# Sushi domain-containing protein 2 (Susd2), Mus musculus

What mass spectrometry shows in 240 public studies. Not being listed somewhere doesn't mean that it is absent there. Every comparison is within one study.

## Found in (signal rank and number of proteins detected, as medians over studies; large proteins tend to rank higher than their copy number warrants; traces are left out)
- superior mesenteric artery [no. 97 of 2400 (1 study)]
- kidney glomerulus [no. 540 of 8800 (1 study)]
- kidney tubules [no. 460 of 6100 (2 studies, 310 to 610)]
- small mesenteric artery [no. 220 of 1100 (1 study)]
- kidney [no. 480 of 4800 (28 studies, middle half 350 to 690)]
- sciatic nerve [no. 570 of 5500 (6 studies, 270 to 1300)]
- middle cerebral artery [no. 280 of 1100 (1 study)]
- urine [no. 250 of 610 (5 studies, 120 to 300)]
- feces (microbial community with Mus musculus) [no. 290 of 750 (1 study)]
- thoracic aorta [no. 950 of 7900 (1 study)]
- dorsal root ganglion [no. 970 of 7900 (3 studies, 330 to 1100)]
- glomerulus [no. 760 of 4200 (5 studies, 450 to 1500)]
- glomeruli [no. 1200 of 9700 (1 study)]
- back skin dermis [no. 520 of 1900 (1 study)]
- mesangial cells [no. 760 of 3500 (1 study)]
- stomach [no. 1200 of 7700 (3 studies, 960 to 1600)]
- colon (Mus musculus with Citrobacter rodentium) [no. 990 of 4700 (1 study)]
- ear dermis [no. 680 of 2000 (1 study)]
- jejunum [no. 1300 of 7600 (2 studies, 810 to 1900)]
- aorta [no. 1000 of 4000 (4 studies, 380 to 1600)]
- renal proximal tubule cells [no. 760 of 2000 (1 study)]
- kidney cortex [no. 710 of 1700 (2 studies, 390 to 1000)]
- feces [no. 540 of 990 (1 study)]
- circle of Willis [no. 1100 of 4000 (1 study)]
- cecum [no. 1200 of 4200 (1 study)]
- skin [no. 940 of 2600 (3 studies, 460 to 1100)]
- mammary xenograft tumor (Homo sapiens with Mus musculus) [no. 1700 of 8100 (1 study)]
- intestine [no. 1700 of 7600 (3 studies, 930 to 1900)]
- tendon [no. 1200 of 3600 (1 study)]
- nucleus pulposus [no. 1300 of 4300 (1 study)]
- ileum [no. 1200 of 3800 (2 studies, 780 to 1700)]
- spleen [no. 1900 of 7800 (8 studies, middle half 1900 to 2500)]
- subcutaneous adipose tissue [no. 1700 of 6200 (2 studies, 1200 to 2300)]
- GT1-7 cells [no. 1500 of 4200 (1 study)]
- γδT17 cells [no. 1800 of 6100 (1 study)]
- small intestine [no. 1900 of 6900 (1 study)]
- large intestine [no. 2000 of 7300 (1 study)]
- distal colon [no. 1800 of 6000 (1 study)]
- proximal colon [no. 1800 of 5900 (1 study)]
- epididymal white adipose tissue [no. 1700 of 4800 (5 studies, 1100 to 2200)]
- paw skin [no. 2000 of 6900 (2 studies, 1800 to 2200)]
- visceral adipose tissue [no. 2000 of 6300 (2 studies, 890 to 3100)]
- peripheral nerve [no. 1400 of 2900 (1 study)]
- prostate [no. 1500 of 3100 (2 studies, 1400 to 1500)]
- kidney (Mus musculus with Mouse kidney parvovirus) [no. 1200 of 2100 (1 study)]
- colon [no. 1700 of 3900 (9 studies, middle half 1400 to 1900)]
- pericytes [no. 1900 of 5000 (1 study)]
- spinal cord [no. 1600 of 3300 (3 studies, 860 to 1700)]
- aortic root [no. 1400 of 2400 (1 study)]
- subcutaneous white adipose tissue [no. 2200 of 6100 (3 studies, 1700 to 2500)]
- sperm [no. 2000 of 4200 (1 study)]
- alveolar type 2 cells [no. 1900 of 3700 (1 study)]
- sublingual gland [no. 1900 of 3900 (1 study)]
- lens fiber cells [no. 1500 of 2300 (1 study)]
- back skin [no. 1900 of 3600 (1 study)]
- quadriceps muscle [no. 2000 of 4000 (1 study)]
- submandibular gland [no. 2000 of 3900 (1 study)]
- bone marrow [no. 2800 of 7600 (2 studies, 2800 to 2900)]
- hypothalamus [no. 2600 of 6300 (5 studies, 1700 to 2900)]
- thalamus [no. 3100 of 8800 (1 study)]
- gonadal adipose tissue [no. 2700 of 6400 (1 study)]
- cerebral cortex [no. 2700 of 6500 (6 studies, 1700 to 4400)]
- cortex [no. 2900 of 6700 (1 study)]
- testis [no. 3200 of 8400 (5 studies, 2300 to 5800)]
- femur [no. 2800 of 6200 (1 study)]
- liver-recruited macrophages [no. 2400 of 4600 (1 study)]
- prefrontal cortex [no. 2700 of 5600 (2 studies, 2100 to 3400)]
- brainstem [no. 2600 of 5000 (2 studies, 1700 to 3500)]
- small intestine epithelium [no. 2400 of 4200 (2 studies, 2400 to 2500)]
- striatum [no. 3400 of 7800 (3 studies, 3200 to 4300)]
- ovary [no. 3300 of 6900 (2 studies, 2700 to 3900)]
- CD4+ T cells [no. 3400 of 7100 (3 studies, 3400 to 4700)]
- soleus muscle [no. 2800 of 4600 (2 studies, 2300 to 3300)]
- skeletal muscle [no. 3400 of 6500 (3 studies, 3100 to 4000)]
- pancreas [no. 3600 of 7400 (2 studies, 3500 to 3800)]
- forearm bone [no. 3400 of 6400 (1 study)]
- pluripotent stem cells [no. 3500 of 7000 (1 study)]
- lung [no. 3400 of 6300 (9 studies, middle half 2900 to 3700)]
- cerebellum [no. 3100 of 5500 (1 study)]
- liver [no. 3300 of 5700 (40 studies, middle half 2600 to 3700)]
- brown adipose tissue [no. 3400 of 6000 (4 studies, 3200 to 3700)]
- embryonic stem cells [no. 3500 of 6400 (7 studies, 2300 to 4600)]
- CGR8 cells [no. 3400 of 6000 (1 study)]
- brain [no. 3600 of 6600 (19 studies, middle half 3200 to 4000)]
- cardiac outflow tract [no. 3600 of 6200 (1 study)]
- cardiomyocytes [no. 3400 of 5500 (1 study)]
- pelvis [no. 3700 of 6100 (1 study)]
- adipose tissue [no. 3800 of 6500 (1 study)]
- lung fibroblasts [no. 4000 of 7100 (1 study)]
- heart [no. 3800 of 6200 (2 studies, 3500 to 4000)]
- hippocampus [no. 4200 of 7300 (3 studies, 3100 to 5600)]
- liver sinusoidal endothelial cells [no. 4000 of 6500 (1 study)]
- splenic red pulp macrophages [no. 4000 of 6400 (1 study)]
- neural retina [no. 3700 of 5300 (1 study)]
- thymus [no. 4600 of 8000 (1 study)]
- fibroblasts [no. 4600 of 7900 (1 study)]
- spermatogonia [no. 4700 of 7300 (1 study)]
- retina [no. 4900 of 7500 (2 studies, 4700 to 5100)]
- spermatocytes [no. 4800 of 7000 (1 study)]
- brain endothelial cells [no. 5000 of 7200 (1 study)]

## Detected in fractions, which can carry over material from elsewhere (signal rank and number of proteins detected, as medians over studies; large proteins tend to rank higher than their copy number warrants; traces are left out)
- kidney, extracted fraction [no. 72 of 2300 (1 study)]
- kidney, integral membranes [no. 130 of 1700 (1 study)]
- sciatic nerve, myelin [no. 120 of 1000 (1 study)]
- embryonic stem cells, cell surface [no. 140 of 1000 (1 study)]
- spleen, integral membranes [no. 300 of 2200 (1 study)]
- urinary bladder, integral membranes [no. 280 of 1800 (1 study)]
- lung, extracellular vesicles [no. 500 of 2600 (1 study)]
- intestine, integral membranes [no. 470 of 1900 (1 study)]
- GT1-7 cells, light organelle pellet [no. 700 of 3500 (1 study)]
- kidney, nuclear extract [no. 1300 of 7200 (1 study)]

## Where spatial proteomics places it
- plasma membrane [liver, E14TG2a cells]

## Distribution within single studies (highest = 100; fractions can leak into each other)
- mesangial cells 100, glomerular endothelial cells 3
- kidney 100, brain 15, liver 13
- kidney 100, lung 9
- kidney 100, liver 26, brain 20
- kidney 100, stomach 33, large intestine 26, subcutaneous white adipose tissue 22, down to lung 6
- sciatic nerve 100, dorsal spinal cord 43, dorsal root ganglion 36, paw skin 14

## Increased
- single pre-implantation mouse embryos; mTOR inhibitor (5 days) vs normal E4.5: 2.1-fold (n=4)
- bone marrow-derived macrophages differentiated in vitro with M-CSF from C57BL/6J mice; LPS plus dexamethasone vs LPS alone (24 h): 8.6-fold (n=4)
- brain of C57BL/6J mice; 4 weeks vs 1 week of age: 2.2-fold (n=9)
- mouse E14Tg2a embryonic stem cells; PD0325901 only (CHIR99021 withdrawn) for 3 days vs 2iL: 3.5-fold (n=3)
- mouse CCE embryonic stem cells; Lsd1 knockout vs wild type: 1.5-fold (n=4)
- faeces of mice; high-fat diet vs control diet: 3-fold (n=9)
- kidney of C57BL/6J mice; 4 weeks vs 1 week of age: 2.1-fold (n=10)
- Lin-negative leukemia stem cells sorted from spleens of leukemic mice; Slc6a6 (TauT) knockout vs wild type: 1.8-fold (n=5)
- liver of mice; advanced NASH (fibrotic) vs normal: 1.7-fold (n=8)
- peptidisc membrane protein library from liver of mice; high-fat diet with ethanol in drinking water vs untreated: quantified only in Liver HFD+ethanol (n=3)
- lung tissue of mice; bleomycin-induced fibrosis at day 28 vs healthy day 0: 1.5-fold (n=4)
- lung of adult C57BL/6J mice; bleomycin (21 days) vs PBS, in wild type: 1.4-fold (n=3)
- quiescent primary lung fibroblasts from mice, grown to confluence in culture; 32 °C vs 37 °C, both in 350 mOsm/l medium: 1.3-fold (n=2)
- cultured primary mouse mast cells; IL-4 and IL-33 vs untreated: quantified only in IL-4 + IL-33 (n=4)
- cultured primary mouse mast cells; IgE, IL-4 and IL-33 vs untreated: quantified only in IgE + IL-4 + IL-33 (n=4)
- mouse embryonic fibroblast (MEF) cells; osmotic stress (sucrose 450 mosm/L, 24 h) vs control medium, both Bpgm knockdown: 37-fold (n=5)
- pancreatic islets of female mice; beta-cell Vps41 knockout vs floxed control: 2.6-fold (n=3)
- sorted blood reticulocytes of mice; Ube2h conditional knockout (Vav1-Cre) vs wild type: 1.4-fold (n=3)
- sciatic nerve of C57BL/6J mice; 14-week-old vs 4-week-old females: 1.9-fold (n=3)
- back skin of adult mice; cligosiban vs vehicle gel, both with imiquimod: 1.5-fold (n=6)
- small intestinal crypts of young mice; dietary restriction vs ad libitum feeding: 2.2-fold (n=4)
- spleen of C57BL/6J mice; 4 weeks vs 1 week of age: 2.7-fold (n=10)
- spleen of C57BL/6J mice; 8 weeks vs 4 weeks of age: 1.5-fold (n=10)

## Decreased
- adipocyte-derived extracellular vesicles from epididymal white adipose tissue of male C57BL/6J mice, isolated by ultracentrifugation; obese vs lean mice, ultracentrifugation-isolated AdEVs: 1.9-fold (n=4)
- aorta of Ldlr-deficient mice; high-fat diet vs regular chow diet, 3 months: 1.5-fold (n=4)
- single pre-implantation mouse embryos; FOXO inhibitor vs none, both under mTOR inhibitor for 2 days: 2-fold (n=5)
- single pre-implantation mouse embryos; FOXO inhibitor vs none, both under mTOR inhibitor for 5 days: 3-fold (n=4)
- single pre-implantation mouse embryos; CPT1 inhibitor vs none, both under mTOR inhibitor for 5 days: 2.3-fold (n=4)
- tibial bone marrow of adult male C57BL/6JCrl mice; bispecific anti-sclerostin/DKK1 antibody vs vehicle, in chronic kidney disease mice: 1.6-fold (n=5)
- decellularized extracellular matrix of colon from mice; DSS colitis day 10 vs healthy: 2.7-fold (n=5)
- decellularized extracellular matrix of colon from mice; DSS colitis day 80 vs healthy: 2.7-fold (n=5)
- mouse embryonic fibroblasts and early iPSC colonies during reprogramming with Yamanaka factors; CYLD-deficient vs wild-type, day 4 of reprogramming: 2.6-fold (n=3)
- mouse embryonic stem cells (E14TG2a) differentiated towards epiblast-like cells; 24 h of epiblast-like cell induction vs untreated: 2-fold (n=4)
- mouse CCE embryonic stem cells; wild-type LSD1 rescue vs Lsd1 knockout: 1.4-fold (n=4)
- mouse CCE embryonic stem cells; catalytic-mutant LSD1 (A540E/K662A) rescue vs Lsd1 knockout: 1.5-fold (n=4)
- epiblast-like cells differentiated for 48 h from mouse J1 embryonic stem cells vs naive mouse J1 embryonic stem cells cultured in 2i/LIF; epiblast-like cells (48 h differentiation) vs naive embryonic stem cells, both wild type: 5-fold (n=3)
- intestinal epithelial cells isolated from the colon of mice; wild-type Citrobacter rodentium infection vs uninfected: 1.8-fold (n=2)
- kidney of adult mice; unilateral ureteral obstruction vs sham operation: 2.5-fold (n=5)
- kidney of wild-type mice; potassium-deficient diet vs normal diet: 1.7-fold (n=3)
- kidney of mice with hepatocyte-specific Uox deletion and control mice; liver-specific Uox knockout vs control: 1.8-fold (n=6)
- cultured NG2-positive pericytes from mouse skin; siRNA knockdown vs negative control siRNA: 2-fold (n=3)
- primary hepatocytes isolated from liver of adult male C57BL/6NTac mice and 2D-cultured vs liver of adult male C57BL/6NTac mice; 24 h 2D culture of primary hepatocytes vs whole liver: 7.2-fold (n=8)
- primary proximal tubule cells cultured from kidneys of 24-week-old mice; proximal tubule-specific Atg7 knockout vs control: 29-fold (n=3)
- back skin of adult mice; imiquimod with vehicle gel vs vehicle gel only: 1.8-fold (n=6)
- superior mesenteric artery of 14-week-old mice; smooth muscle-specific LRP1 knockout vs wild type: 4.4-fold (n=4)
- visceral white adipose tissue of adult male C57BL/6 mice; high-fat diet vs control diet: 5.2-fold (n=6)

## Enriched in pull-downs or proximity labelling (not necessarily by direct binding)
- primary hippocampal neurons from wild-type neonatal mice cultured to DIV12, biotinylated by antibody-guided proximity labeling; anti-IgLON5 antibody-induced IgLON5 cluster proximity labeling vs control IgG labeling: quantified only in anti-IgLON5 (n=4)

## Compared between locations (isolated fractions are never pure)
- Mus musculus; cTECs vs mTECs: 1.5-fold lower (n=3)
- Mus musculus; kidney vs brain: 6.7-fold higher (n=2)
- Mus musculus; kidney vs brain: 5-fold higher (n=2)
- Mus musculus nuclear extract; kidney vs liver, ZT4: 11-fold higher (n=3)
- Mus musculus nuclear extract; kidney vs liver, ZT7: 11-fold higher (n=3)
- Mus musculus nuclear extract; kidney vs liver, ZT10: 8.9-fold higher (n=3)
- Mus musculus; lung vs kidney: 12-fold lower (n=3)
- Mus musculus; mesangial cells vs endothelial cells: 32-fold higher (n=5)
- soleus muscle of mice, dissected into parts; tendon vs central muscle: quantified only in tendon (n=4)
- soleus muscle of mice, dissected into parts; tendon vs muscle-tendon junction: 6.6-fold higher (n=4)